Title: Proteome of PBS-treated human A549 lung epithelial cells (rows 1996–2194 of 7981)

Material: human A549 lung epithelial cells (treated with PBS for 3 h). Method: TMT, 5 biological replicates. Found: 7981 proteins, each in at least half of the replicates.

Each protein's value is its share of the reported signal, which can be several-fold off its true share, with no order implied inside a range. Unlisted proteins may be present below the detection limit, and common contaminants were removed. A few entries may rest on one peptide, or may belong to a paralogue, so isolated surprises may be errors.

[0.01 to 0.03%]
Gene name	Protein id	Protein name
A1CF	Q9NQ94	APOBEC1 complementation factor
A6NFM2	0.444670799752015	
A6NLM6	0.456918719211823	
A6NN27	0.956102225047679	
A8K241	0.805166465459423	
A8K3X4	0.525970282317979	
A8K4L0	0.485250303030303	
A8K6M6	0.187653883972468	
A9LYK9	0.905809289688187	
A9UMZ8	0.815899626268019	
AAGAB	Q6PD74	Alpha- and gamma-adaptin-binding protein p34
ABHD10	Q9NUJ1	Palmitoyl-protein thioesterase ABHD10, mitochondrial
ACAA1	P09110	3-ketoacyl-CoA thiolase, peroxisomal
ACP1	P24666	Low molecular weight phosphotyrosine protein phosphatase
AHCYL1	O43865	S-adenosylhomocysteine hydrolase-like protein 1
ALDH5A1	P51649	Succinate-semialdehyde dehydrogenase, mitochondrial
ANKRD17	O75179	Ankyrin repeat domain-containing protein 17
ARHGEF1	Q92888	Rho guanine nucleotide exchange factor 1
ARID4B	Q4LE39	AT-rich interactive domain-containing protein 4B
ATP1B3	P54709	Sodium/potassium-transporting ATPase subunit beta-3
ATP5F1D	P30049	ATP synthase F(1) complex subunit delta, mitochondrial
AURKA	O14965	Aurora kinase A
B1AQ58	0.984693099121706	
B2R4R8	0.949187316948937	
B2R7N1	0.557209438663345	
B4DK33	0.0523861157024793	
B4DLQ1	0.99786829938773	
B4DZM8	0.696407448582546	
B4E363	0.772773738469886	
C19orf53	Q9UNZ5	Leydig cell tumor 10 kDa protein homolog
CACTIN	Q8WUQ7	Splicing factor Cactin
CASK	O14936	Peripheral plasma membrane protein CASK
CASP7	P55210	Caspase-7
CBR3	O75828	Carbonyl reductase [NADPH] 3
CCNB1	P14635	G2/mitotic-specific cyclin-B1
CDC123	O75794	Translation initiation factor eIF2 assembly protein
CEMIP2	Q9UHN6	Cell surface hyaluronidase CEMIP2
CHMP2A	O43633	Charged multivesicular body protein 2a
CIAPIN1	Q6FI81	Anamorsin
CKAP2	Q8WWK9	Cytoskeleton-associated protein 2
CLASP1	Q7Z460	CLIP-associating protein 1
CMAS	Q8NFW8	N-acylneuraminate cytidylyltransferase
CMPK1	P30085	UMP-CMP kinase
CNPY2	Q9Y2B0	Protein canopy homolog 2
CPT1A	P50416	Carnitine O-palmitoyltransferase 1, liver isoform
CSNK2A2	P19784	Casein kinase II subunit alpha'
CSTF1	Q05048	Cleavage stimulation factor subunit 1
CUL1	Q13616	Cullin-1
CUTA	O60888	Protein CutA
CWF19L1	Q69YN2	CWF19-like protein 1
CYRIB	Q9NUQ9	CYFIP-related Rac1 interactor B
DCTN3	O75935	Dynactin subunit 3
DCTN4	Q9UJW0	Dynactin subunit 4
DDX20	Q9UHI6	Probable ATP-dependent RNA helicase DDX20
DNAJC1	Q96KC8	DnaJ homolog subfamily C member 1
DNAJC21	Q5F1R6	DnaJ homolog subfamily C member 21
DYNLRB1	Q9NP97	Dynein light chain roadblock-type 1
EEF2K	O00418	Eukaryotic elongation factor 2 kinase
EFL1	Q7Z2Z2	Elongation factor-like GTPase 1
EIF1	P41567	Eukaryotic translation initiation factor 1
EIF2B2	P49770	Translation initiation factor eIF2B subunit beta
EIF6	P56537	Eukaryotic translation initiation factor 6
ERLIN1	O75477	Erlin-1
EXOC1	Q9NV70	Exocyst complex component 1
EXOC2	Q96KP1	Exocyst complex component 2
FERMT2	Q96AC1	Fermitin family homolog 2
GBA1	P04062	Lysosomal acid glucosylceramidase
GID8	Q9NWU2	Glucose-induced degradation protein 8 homolog
GNAS	Q5JWF2	Guanine nucleotide-binding protein G(s) subunit alpha isoforms XLas
GNE	Q9Y223	Bifunctional UDP-N-acetylglucosamine 2-epimerase/N-acetylmannosamine kinase
GOLGA1	Q92805	Golgin subfamily A member 1
GPATCH1	Q9BRR8	G patch domain-containing protein 1
GPS1	Q13098	COP9 signalosome complex subunit 1
GSTK1	Q9Y2Q3	Glutathione S-transferase kappa 1
GTF2B	Q00403	Transcription initiation factor IIB
GTF3C4	Q9UKN8	General transcription factor 3C polypeptide 4
GULP1	Q9UBP9	PTB domain-containing engulfment adapter protein 1
GYG1	P46976	Glycogenin-1
H1-0	P07305	Histone H1.0
HAUS6	Q7Z4H7	HAUS augmin-like complex subunit 6
HGH1	Q9BTY7	Protein HGH1 homolog
HIP1	O00291	Huntingtin-interacting protein 1
HK1	P19367	Hexokinase-1
hsa:10283	0.859933324583279	
hsa:11222	0.966771872238354	
hsa:27333	0.912542827657379	
hsa:51406	0.813669472277889	
hsa:55291	0.964575259296737	
hsa:6168	0.27375444777171	
hsa:65993	0.192738053442559	
hsa:7072	0.971895108421583	
hsa:84844	0.924569888332692	
hsa:91748	0.763718715995647	
ISCU	Q9H1K1	Iron-sulfur cluster assembly enzyme ISCU
ISY1	Q9ULR0	Pre-mRNA-splicing factor ISY1 homolog
ITGA2	P17301	Integrin alpha-2
JAG1	P78504	Protein jagged-1
KIF3B	O15066	Kinesin-like protein KIF3B
KIFC3	Q9BVG8	Kinesin-like protein KIFC3
KPNA4	O00629	Importin subunit alpha-3
LACTB2	Q53H82	Endoribonuclease LACTB2
LEMD3	Q9Y2U8	Inner nuclear membrane protein Man1
LGALS3	P17931	Galectin-3
LIMD1	Q9UGP4	LIM domain-containing protein 1
LMAN1	P49257	Protein ERGIC-53
MAP2	P11137	Microtubule-associated protein 2
MBNL1	Q9NR56	Muscleblind-like protein 1
MED10	Q9BTT4	Mediator of RNA polymerase II transcription subunit 10
MID1IP1	Q9NPA3	Mid1-interacting protein 1
MLPH	Q9BV36	Melanophilin
MOGS	Q13724	Mannosyl-oligosaccharide glucosidase
MRPL58	Q14197	Large ribosomal subunit protein mL62
MRPS10	P82664	Small ribosomal subunit protein uS10m
MRPS23	Q9Y3D9	Small ribosomal subunit protein mS23
MSI2	Q96DH6	RNA-binding protein Musashi homolog 2
MTOR	P42345	Serine/threonine-protein kinase mTOR
MTPAP	Q9NVV4	Poly(A) RNA polymerase, mitochondrial
MYCBP	Q99417	c-Myc-binding protein
MYO6	Q9UM54	Unconventional myosin-VI
NAE1	Q13564	NEDD8-activating enzyme E1 regulatory subunit
NCAPG	Q9BPX3	Condensin complex subunit 3
NCOA3	Q9Y6Q9	Nuclear receptor coactivator 3
NDUFA10	O95299	NADH dehydrogenase [ubiquinone] 1 alpha subcomplex subunit 10, mitochondrial
NDUFA5	Q16718	NADH dehydrogenase [ubiquinone] 1 alpha subcomplex subunit 5
NDUFA9	Q16795	NADH dehydrogenase [ubiquinone] 1 alpha subcomplex subunit 9, mitochondrial
NDUFB10	O96000	NADH dehydrogenase [ubiquinone] 1 beta subcomplex subunit 10
NDUFB11	Q9NX14	NADH dehydrogenase [ubiquinone] 1 beta subcomplex subunit 11, mitochondrial
NOSIP	Q9Y314	Nitric oxide synthase-interacting protein
NPTN	Q9Y639	Neuroplastin
NT5E	P21589	5'-nucleotidase
NUP160	Q12769	Nuclear pore complex protein Nup160
NXF1	Q9UBU9	Nuclear RNA export factor 1
PATL1	Q86TB9	Protein PAT1 homolog 1
PCYOX1	Q9UHG3	Prenylcysteine oxidase 1
PDXK	O00764	Pyridoxal kinase
PEG10	Q86TG7	Retrotransposon-derived protein PEG10
PFKL	P17858	ATP-dependent 6-phosphofructokinase, liver type
PHPT1	Q9NRX4	14 kDa phosphohistidine phosphatase
PIK3C2A	O00443	Phosphatidylinositol 4-phosphate 3-kinase C2 domain-containing subunit alpha
POFUT1	Q9H488	GDP-fucose protein O-fucosyltransferase 1
POLD3	Q15054	DNA polymerase delta subunit 3
POLR2E	P19388	DNA-directed RNA polymerases I, II, and III subunit RPABC1
POLR3A	O14802	DNA-directed RNA polymerase III subunit RPC1
PPAT	Q06203	Amidophosphoribosyltransferase
PPP4R2	Q9NY27	Serine/threonine-protein phosphatase 4 regulatory subunit 2
PQBP1	O60828	Polyglutamine-binding protein 1
PRC1	O43663	Protein regulator of cytokinesis 1
PRIM1	P49642	DNA primase small subunit
PSMD9	O00233	26S proteasome non-ATPase regulatory subunit 9
PTGR2	Q8N8N7	Prostaglandin reductase 2
QSER1	Q2KHR3	Glutamine and serine-rich protein 1
RAB11B	Q15907	Ras-related protein Rab-11B
RAB11FIP1	Q6WKZ4	Rab11 family-interacting protein 1
RAB5C	P51148	Ras-related protein Rab-5C
RAC1	P63000	Ras-related C3 botulinum toxin substrate 1
RBIS	Q8N0T1	Ribosomal biogenesis factor
RBM5	P52756	RNA-binding protein 5
RBMS2	Q15434	RNA-binding motif, single-stranded-interacting protein 2
REEP5	Q00765	Receptor expression-enhancing protein 5
RHOT2	Q8IXI1	Mitochondrial Rho GTPase 2
RNF214	Q8ND24	RING finger protein 214
RRP1	P56182	Ribosomal RNA processing protein 1 homolog A
S100A13	Q99584	Protein S100-A13
SAR1A	Q9NR31	Small COPII coat GTPase SAR1A
SCARB2	Q14108	Lysosome membrane protein 2
SCYL1	Q96KG9	N-terminal kinase-like protein
SETD3	Q86TU7	Actin-histidine N-methyltransferase
SGPL1	O95470	Sphingosine-1-phosphate lyase 1
SH3GLB2	Q9NR46	Endophilin-B2
SIN3A	Q96ST3	Paired amphipathic helix protein Sin3a
SKIC8	Q9GZS3	Superkiller complex protein 8
SMARCA2	P51531	SWI/SNF-related matrix-associated actin-dependent regulator of chromatin subfamily A member 2
SMARCE1	Q969G3	SWI/SNF-related matrix-associated actin-dependent regulator of chromatin subfamily E member 1
SORBS3	O60504	Vinexin
SPATS2	Q86XZ4	Spermatogenesis-associated serine-rich protein 2
SRPRB	Q9Y5M8	Signal recognition particle receptor subunit beta
SRSF2	Q01130	Serine/arginine-rich splicing factor 2
STAG2	Q8N3U4	Cohesin subunit SA-2
SUGP2	Q8IX01	SURP and G-patch domain-containing protein 2
SUMF2	Q8NBJ7	Inactive C-alpha-formylglycine-generating enzyme 2
SWAP70	Q9UH65	Switch-associated protein 70
SYNE1	Q8NF91	Nesprin-1
TAOK3	Q9H2K8	Serine/threonine-protein kinase TAO3
TBK1	Q9UHD2	Serine/threonine-protein kinase TBK1
TESC	Q96BS2	Calcineurin B homologous protein 3
TNRC6A	Q8NDV7	Trinucleotide repeat-containing gene 6A protein
TSN	Q15631	Translin
TUBB6	Q9BUF5	Tubulin beta-6 chain
TUBGCP2	Q9BSJ2	Gamma-tubulin complex component 2
U2AF1	Q01081	Splicing factor U2AF 35 kDa subunit
UBFD1	O14562	Ubiquitin domain-containing protein UBFD1
UCHL3	P15374	Ubiquitin carboxyl-terminal hydrolase isozyme L3
USP39	Q53GS9	Ubiquitin carboxyl-terminal hydrolase 39
WDR5	P61964	WD repeat-containing protein 5
XPOT	O43592	Exportin-T
YTHDF1	Q9BYJ9	YTH domain-containing family protein 1
ZNF512	Q96ME7	Zinc finger protein 512
ZNF609	O15014	Zinc finger protein 609
ZW10	O43264	Centromere/kinetochore protein zw10 homolog